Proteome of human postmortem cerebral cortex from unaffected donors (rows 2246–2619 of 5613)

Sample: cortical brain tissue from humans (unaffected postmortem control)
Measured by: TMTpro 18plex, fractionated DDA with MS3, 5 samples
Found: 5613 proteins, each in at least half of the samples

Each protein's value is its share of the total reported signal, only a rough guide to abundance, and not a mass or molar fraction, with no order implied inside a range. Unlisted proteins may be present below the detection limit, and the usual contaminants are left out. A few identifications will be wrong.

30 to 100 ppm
gene	description
A1BG	Alpha-1B-glycoprotein
ABCD3	ATP-binding cassette sub-family D member 3
ABHD16A	Phosphatidylserine lipase ABHD16A
ACAA1	3-ketoacyl-CoA thiolase, peroxisomal
ACSBG1	Long-chain-fatty-acid--CoA ligase ACSBG1
ACSF3	Malonate--CoA ligase ACSF3, mitochondrial
ACSL4	Long-chain-fatty-acid--CoA ligase 4
ACSS3	Acyl-CoA synthetase short-chain family member 3, mitochondrial
ADAM11	Disintegrin and metalloproteinase domain-containing protein 11
ADGRB1	Adhesion G protein-coupled receptor B1
ADH1B	All-trans-retinol dehydrogenase [NAD(+)] ADH1B
ADIRF	Adipogenesis regulatory factor
AGPS	Alkyldihydroxyacetonephosphate synthase, peroxisomal
AIF1L	Allograft inflammatory factor 1-like
AK2	Adenylate kinase 2, mitochondrial
ALYREF	THO complex subunit 4
ANKRD35	Ankyrin repeat domain-containing protein 35
AP3B1	AP-3 complex subunit beta-1
APBA1	Amyloid-beta A4 precursor protein-binding family A member 1
APLP1	Amyloid beta precursor like protein 1
APOA2	Apolipoprotein A-II
APOA4	Apolipoprotein A-IV
APOH	Beta-2-glycoprotein 1
ARFIP2	Arfaptin-2
ARL15	ADP-ribosylation factor-like protein 15
ARL6IP1	ADP-ribosylation factor-like protein 6-interacting protein 1
ARPIN	Arpin
ASPH	Aspartyl/asparaginyl beta-hydroxylase
ATAT1	Alpha-tubulin N-acetyltransferase 1
ATG3	Ubiquitin-like-conjugating enzyme ATG3
ATP5MF	ATP synthase F(0) complex subunit f, mitochondrial
B2M	Beta-2-microglobulin
BABAM1	BRISC and BRCA1-A complex member 1
BAG3	BAG family molecular chaperone regulator 3
BAG6	Large proline-rich protein BAG6
BCAM	Basal cell adhesion molecule
BCAT1	Branched-chain-amino-acid aminotransferase, cytosolic
BCKDK	Branched-chain alpha-ketoacid dehydrogenase kinase
BLTP3B	Bridge-like lipid transfer protein family member 3B
BMERB1	bMERB domain-containing protein 1
BRSK2	Serine/threonine-protein kinase BRSK2
BZW2	eIF5-mimic protein 1
C11orf54	Ester hydrolase C11orf54
C1orf198	Uncharacterized protein C1orf198
CACNA1E	Voltage-dependent R-type calcium channel subunit alpha-1E
CACNA2D3	Voltage-dependent calcium channel subunit alpha-2/delta-3
CACNB3	Voltage-dependent L-type calcium channel subunit beta-3
CACNG3	Voltage-dependent calcium channel gamma-3 subunit
CAMK1	Calcium/calmodulin-dependent protein kinase type 1
CARM1	Histone-arginine methyltransferase CARM1
CBR4	3-oxoacyl-[acyl-carrier-protein] reductase
CBS	Cystathionine beta-synthase
CBX1	Chromobox protein homolog 1
CC2D1A	Coiled-coil and C2 domain-containing protein 1A
CCDC43	Coiled-coil domain-containing protein 43
CCK	Cholecystokinin
CD63	CD63 antigen
CDK16	Cyclin-dependent kinase 16
CDK5RAP3	CDK5 regulatory subunit-associated protein 3
CDKL5	Cyclin-dependent kinase-like 5
CDV3	Protein CDV3 homolog
CELF5	CUGBP Elav-like family member 5
CETN2	Centrin-2
CHCHD4	Mitochondrial intermembrane space import and assembly protein 40
CHD4	Chromodomain-helicase-DNA-binding protein 4
CHGB	Secretogranin-1
CHID1	Chitinase domain-containing protein 1
CHMP2A	Charged multivesicular body protein 2a
CHMP2B	Charged multivesicular body protein 2b
CLIC1	Chloride intracellular channel protein 1
CNBP	CCHC-type zinc finger nucleic acid binding protein
CNTFR	Ciliary neurotrophic factor receptor subunit alpha
CNTNAP5	Contactin-associated protein-like 5
COL3A1	Collagen alpha-1(III) chain
COQ9	Ubiquinone biosynthesis protein COQ9, mitochondrial
CPNE1	Copine-1
CPT1A	Carnitine O-palmitoyltransferase 1, liver isoform
CRELD1	Protein disulfide isomerase CRELD1
CSNK1E	Casein kinase I isoform epsilon
CTNNA1	Catenin alpha-1
CTPS1	CTP synthase 1
CYFIP1	Cytoplasmic FMR1-interacting protein 1
CYTH3	Cytohesin-3
DAAM2	Disheveled-associated activator of morphogenesis 2
DAB2IP	Disabled homolog 2-interacting protein
DARS2	Aspartate--tRNA ligase, mitochondrial
DCN	Decorin
DCTN5	Dynactin subunit 5
DGKE	Diacylglycerol kinase epsilon
DGKI	Diacylglycerol kinase iota
DHRS7	Dehydrogenase/reductase SDR family member 7
DHX30	ATP-dependent RNA helicase DHX30
DIAPH1	Protein diaphanous homolog 1
DIRAS1	GTP-binding protein Di-Ras1
DIS3L2	DIS3-like exonuclease 2
DLGAP2	Disks large-associated protein 2
DLGAP4	Disks large-associated protein 4
DMD	Dystrophin
DMXL1	DmX-like protein 1
DNAJB11	DnaJ homolog subfamily B member 11
DNAJB6	DnaJ homolog subfamily B member 6
DNAJC13	DnaJ homolog subfamily C member 13
DNAJC8	DnaJ homolog subfamily C member 8
DOCK4	Dedicator of cytokinesis protein 4
ECHDC1	Ethylmalonyl-CoA decarboxylase
EDF1	Endothelial differentiation-related factor 1
EFTUD2	116 kDa U5 small nuclear ribonucleoprotein component
EIF2AK2	Interferon-induced, double-stranded RNA-activated protein kinase
EIF3D	Eukaryotic translation initiation factor 3 subunit D
EIF3F	Eukaryotic translation initiation factor 3 subunit F
EIF3G	Eukaryotic translation initiation factor 3 subunit G
EIF3H	Eukaryotic translation initiation factor 3 subunit H
EIF4A3	Eukaryotic initiation factor 4A-III
EIF5B	Eukaryotic translation initiation factor 5B
EPN2	Epsin-2
EVI5L	EVI5-like protein
F2	Prothrombin
FAF2	FAS-associated factor 2
FAM210A	Protein FAM210A
FAM98B	Protein FAM98B
FLII	Protein flightless-1 homolog
FNBP1	Formin-binding protein 1
FRRS1L	DOMON domain-containing protein FRRS1L
FXYD7	FXYD domain-containing ion transport regulator 7
GCLM	Glutamate--cysteine ligase regulatory subunit
GCN1	Stalled ribosome sensor GCN1
GCSH	Glycine cleavage system H protein, mitochondrial
GDAP1L1	Ganglioside-induced differentiation-associated protein 1-like 1
GFRA2	GDNF family receptor alpha-2
GGA1	ADP-ribosylation factor-binding protein GGA1
GGT7	Glutathione hydrolase 7
GLRX	Glutaredoxin-1
GM2A	Ganglioside GM2 activator
GNG10	Guanine nucleotide-binding protein G(I)/G(S)/G(O) subunit gamma-10
GNG12	Guanine nucleotide-binding protein G(I)/G(S)/G(O) subunit gamma-12
GNG5/GNG5B	Guanine nucleotide-binding protein G(I)/G(S)/G(O) subunit gamma-5
GNPDA2	Glucosamine-6-phosphate deaminase 2
GPR37L1	G-protein coupled receptor 37-like 1
GPRC5B	G-protein coupled receptor family C group 5 member B
GRM1	Metabotropic glutamate receptor 1
GSTA1/GSTA2/GSTA5	Glutathione S-transferase A1
GSTM5	Glutathione S-transferase Mu 5
HBS1L	HBS1-like protein
HEATR6	HEAT repeat-containing protein 6
HECTD4	Probable E3 ubiquitin-protein ligase HECTD4
HECW2	E3 ubiquitin-protein ligase HECW2
HEXA	Beta-hexosaminidase subunit alpha
HEXB	Beta-hexosaminidase subunit beta
HIBADH	3-hydroxyisobutyrate dehydrogenase, mitochondrial
HINT2	Adenosine 5'-monophosphoramidase HINT2
HMGCL	Hydroxymethylglutaryl-CoA lyase, mitochondrial
HMGN4	High mobility group nucleosome-binding domain-containing protein 4
HNMT	Histamine N-methyltransferase
HNRNPAB	Heterogeneous nuclear ribonucleoprotein A/B
HSD17B8	(3R)-3-hydroxyacyl-CoA dehydrogenase
HSDL1	Inactive hydroxysteroid dehydrogenase-like protein 1
HYCC2	Hyccin 2
ICA1	Islet cell autoantigen 1
IGBP1	Immunoglobulin-binding protein 1
IGKV3-20	Immunoglobulin kappa variable 3-20
INPP1	Inositol polyphosphate 1-phosphatase
ITFG1	T-cell immunomodulatory protein
ITGB8	Integrin beta-8
ITIH1	Inter-alpha-trypsin inhibitor heavy chain H1
ITPA	Inosine triphosphate pyrophosphatase
ITPK1	Inositol-tetrakisphosphate 1-kinase
ITSN2	Intersectin-2
JAM2	Junctional adhesion molecule B
KATNAL1	Katanin p60 ATPase-containing subunit A-like 1
KCNA2/KCNA3	Potassium voltage-gated channel subfamily A member 2
KCNIP4	Kv channel-interacting protein 4
KCTD8	BTB/POZ domain-containing protein KCTD8
KIF5A	Kinesin heavy chain isoform 5A
KIFAP3	Kinesin-associated protein 3
KNG1	Kininogen-1
KYAT1	Kynurenine--oxoglutarate transaminase 1
LAMB1	Laminin subunit beta-1
LAMP2	Lysosome-associated membrane glycoprotein 2
LCMT1	Leucine carboxyl methyltransferase 1
LIMS1	LIM and senescent cell antigen-like-containing domain protein 1
LMAN1	Protein ERGIC-53
LPP	Lipoma-preferred partner
LRRC8A	Volume-regulated anion channel subunit LRRC8A
LUC7L2	Putative RNA-binding protein Luc7-like 2
LUM	Lumican
LYNX1	Ly-6/neurotoxin-like protein 1
LYPLA2	Acyl-protein thioesterase 2
LYRM9	LYR motif-containing protein 9
MACROD1	ADP-ribose glycohydrolase MACROD1
MACROD2	ADP-ribose glycohydrolase MACROD2
MAGED2	Melanoma-associated antigen D2
MAIP1	m-AAA protease-interacting protein 1, mitochondrial
MAP4K4	Mitogen-activated protein kinase kinase kinase kinase 4
MAP6D1	MAP6 domain-containing protein 1
MARCKSL1	MARCKS-related protein
MAST3	Microtubule-associated serine/threonine-protein kinase 3
MBNL1	Muscleblind-like protein 1
MCAM	Cell surface glycoprotein MUC18
MESD	LRP chaperone MESD
MFF	Mitochondrial fission factor
MIA3	Transport and Golgi organization protein 1 homolog
MICOS10	MICOS complex subunit MIC10
MLC1	Membrane protein MLC1
MPP1	55 kDa erythrocyte membrane protein
MPST	3-mercaptopyruvate sulfurtransferase
MPV17	Mitochondrial inner membrane protein Mpv17
MRPS22	Small ribosomal subunit protein mS22
MYADM	Myeloid-associated differentiation marker
NAP1L5	Nucleosome assembly protein 1-like 5
NBAS	NBAS subunit of NRZ tethering complex
NDUFA11	NADH dehydrogenase [ubiquinone] 1 alpha subcomplex subunit 11
NDUFAF2	NADH dehydrogenase [ubiquinone] 1 alpha subcomplex assembly factor 2
NDUFAF4	NADH dehydrogenase [ubiquinone] 1 alpha subcomplex assembly factor 4
NDUFB3	NADH dehydrogenase [ubiquinone] 1 beta subcomplex subunit 3
NHERF2	Na(+)/H(+) exchange regulatory cofactor NHE-RF2
NIF3L1	NIF3-like protein 1
NOP56	Nucleolar protein 56
NOVA1	RNA-binding protein Nova-1
NPC2	NPC intracellular cholesterol transporter 2
NPY	Pro-neuropeptide Y
NRBP1	Nuclear receptor-binding protein
NTPCR	Cancer-related nucleoside-triphosphatase
NUB1	NEDD8 ultimate buster 1
NUP93	Nuclear pore complex protein Nup93
OCRL	Inositol polyphosphate 5-phosphatase OCRL
OLFM3	Noelin-3
OSBPL2	Oxysterol-binding protein-related protein 2
P2RX7	P2X purinoceptor 7
PAFAH1B2	Platelet-activating factor acetylhydrolase IB subunit alpha2
PAK2	Serine/threonine-protein kinase PAK 2
PALM2AKAP2	PALM2-AKAP2 fusion protein
PAM16	Mitochondrial import inner membrane translocase subunit TIM16
PANK1	Pantothenate kinase 1
PCBP2	Poly(rC)-binding protein 2
PEX19	Peroxisomal biogenesis factor 19
PFAS	Phosphoribosylformylglycinamidine synthase
PGRMC2	Membrane-associated progesterone receptor component 2
PHAF1	Phagosome assembly factor 1
PIK3R4	Phosphoinositide 3-kinase regulatory subunit 4
PLD3	5'-3' exonuclease PLD3
PLEKHA5	Pleckstrin homology domain-containing family A member 5
PLEKHB1	Pleckstrin homology domain-containing family B member 1
PLXNB2	Plexin-B2
PLXNC1	Plexin-C1
PLXND1	Plexin-D1
PNPLA6	Patatin-like phospholipase domain-containing protein 6
PPIL1	Peptidyl-prolyl cis-trans isomerase-like 1
PPP1R12B	Protein phosphatase 1 regulatory subunit 12B
PREX1	Phosphatidylinositol 3,4,5-trisphosphate-dependent Rac exchanger 1 protein
PRKAR1B	cAMP-dependent protein kinase type I-beta regulatory subunit
PRODH	Proline dehydrogenase 1, mitochondrial
PRR36	Proline-rich protein 36
PSME2	Proteasome activator complex subunit 2
PTGFRN	Prostaglandin F2 receptor negative regulator
PTPN6	Tyrosine-protein phosphatase non-receptor type 6
PTPRF	Receptor-type tyrosine-protein phosphatase F
PTPRN2	Receptor-type tyrosine-protein phosphatase N2
PUF60	Poly(U)-binding-splicing factor PUF60
QKI	KH domain-containing RNA-binding protein QKI
QPRT	Nicotinate-nucleotide pyrophosphorylase [carboxylating]
RAB12	Ras-related protein Rab-12
RAB21	Ras-related protein Rab-21
RAB33A	Ras-related protein Rab-33A
RAB3B	Ras-related protein Rab-3B
RAB3D	Ras-related protein Rab-3D
RAB4A	Ras-related protein Rab-4A
RAB4B	Ras-related protein Rab-4B
RAB5A	Ras-related protein Rab-5A
RABGEF1	Rab5 GDP/GTP exchange factor
RAD23B	UV excision repair protein RAD23 homolog B
RALBP1	RalA-binding protein 1
RALGAPB	Ral GTPase-activating protein subunit beta
RANBP6	Ran-binding protein 6
RASA1	Ras GTPase-activating protein 1
RASGRF1	Ras-specific guanine nucleotide-releasing factor 1
RBSN	Rabenosyn-5
RDH14	Retinol dehydrogenase 14
RIMBP2	RIMS-binding protein 2
RMDN1	Regulator of microtubule dynamics protein 1
RNF123	E3 ubiquitin-protein ligase RNF123
RNMT	mRNA cap guanine-N(7) methyltransferase
RPA1	Replication protein A 70 kDa DNA-binding subunit
RPL28	Large ribosomal subunit protein eL28
RPL31	Large ribosomal subunit protein eL31
RPS14	Small ribosomal subunit protein uS11
RPS21	Small ribosomal subunit protein eS21
RPS28	Small ribosomal subunit protein eS28
RUSF1	RUS family member 1
S100A9	Protein S100-A9
SAMHD1	Deoxynucleoside triphosphate triphosphohydrolase SAMHD1
SARM1	NAD(+) hydrolase SARM1
SART3	Spliceosome associated factor 3, U4/U6 recycling protein
SCN3B	Sodium channel regulatory subunit beta-3
SCO1	Protein SCO1 homolog, mitochondrial
SCYL1	N-terminal kinase-like protein
SEC23IP	SEC23-interacting protein
SEC62	Translocation protein SEC62
SERPINB1	Leukocyte elastase inhibitor
SERPINF1	Pigment epithelium-derived factor
SERPINI1	Neuroserpin
SEZ6L	Seizure 6-like protein
SF3B1	Splicing factor 3B subunit 1
SF3B2	Splicing factor 3B subunit 2
SLC24A2	Sodium/potassium/calcium exchanger 2
SLC2A1	Solute carrier family 2, facilitated glucose transporter member 1
SLC4A8	Electroneutral sodium bicarbonate exchanger 1
SLC7A14	Solute carrier family 7 member 14
SMAP	Small acidic protein
SNAP29	Synaptosomal-associated protein 29
SNRPA	U1 small nuclear ribonucleoprotein A
SNX30	Sorting nexin-30
SNX32	Sorting nexin-32
SNX9	Sorting nexin-9
SPATA20	Spermatogenesis-associated protein 20
SPRYD4	SPRY domain-containing protein 4
SRC	Proto-oncogene tyrosine-protein kinase Src
SRM	Spermidine synthase
SRSF10	Serine/arginine-rich splicing factor 10
SRSF7	Serine/arginine-rich splicing factor 7
SST	Somatostatin
STAM2	Signal transducing adapter molecule 2
STAT3	Signal transducer and activator of transcription 3
STIM1	Stromal interaction molecule 1
STMN3	Stathmin-3
STUM	Protein stum homolog
STX6	Syntaxin-6
STXBP3	Syntaxin-binding protein 3
STXBP6	Syntaxin-binding protein 6
SULT4A1	Sulfotransferase 4A1
SUMO1	Small ubiquitin-related modifier 1
SWAP70	Switch-associated protein 70
SYAP1	Synapse-associated protein 1
SYNGR1	Synaptogyrin-1
SYNM	Synemin
SYNPO2	Synaptopodin-2
SYPL1	Synaptophysin-like protein 1
TAX1BP1	Tax1-binding protein 1
TBC1D17	TBC1 domain family member 17
TBCE	Tubulin-specific chaperone E
TBK1	Serine/threonine-protein kinase TBK1
TERF2IP	Telomeric repeat-binding factor 2-interacting protein 1
TGOLN2	Trans-Golgi network integral membrane protein 2
THNSL1	Threonine synthase-like 1
TIGAR	Fructose-2,6-bisphosphatase TIGAR
TIMM13	Mitochondrial import inner membrane translocase subunit Tim13
TIMM50	Mitochondrial import inner membrane translocase subunit TIM50
TKFC	Triokinase/FMN cyclase
TMEM109	Voltage-gated monoatomic cation channel TMEM109
TMEM43	Transmembrane protein 43
TMEM65	Transmembrane protein 65
TMPO	Lamina-associated polypeptide 2, isoform alpha
TMX1	Thioredoxin-related transmembrane protein 1
TNPO1	Transportin-1
TP53BP1	TP53-binding protein 1
TPRG1L	Tumor protein p63-regulated gene 1-like protein
TRA2B	Transformer-2 protein homolog beta
TRAPPC3	Trafficking protein particle complex subunit 3
TRIM25	E3 ubiquitin/ISG15 ligase TRIM25
TRIM36	E3 ubiquitin-protein ligase TRIM36
TSC2	Tuberin
TTR	Transthyretin
TWF1	Twinfilin-1
UBA3	NEDD8-activating enzyme E1 catalytic subunit
UBAC1	Ubiquitin-associated domain-containing protein 1
UBR3	E3 ubiquitin-protein ligase UBR3
UBXN4	UBX domain-containing protein 4
UCHL5	Ubiquitin carboxyl-terminal hydrolase isozyme L5
UQCC2	Ubiquinol-cytochrome c reductase complex assembly factor 2
USP15	Ubiquitin carboxyl-terminal hydrolase 15
VPS33B	Vacuolar protein sorting-associated protein 33B
VPS52	Vacuolar protein sorting-associated protein 52 homolog
WDR17	WD repeat-containing protein 17
WIPF2	WAS/WASL-interacting protein family member 2
ZFR	Zinc finger RNA-binding protein